Bos taurus AVEN (Apoptosis and caspase activation inhibitor)

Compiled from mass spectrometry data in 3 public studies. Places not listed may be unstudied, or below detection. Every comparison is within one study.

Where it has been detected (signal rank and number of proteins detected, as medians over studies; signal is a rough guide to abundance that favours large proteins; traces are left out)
  testis	rank 2200 of 4400 (1 study)
  arcuate nucleus	rank 2400 of 4300 (1 study)
  MDBK cells	rank 2200 of 3100 (1 study)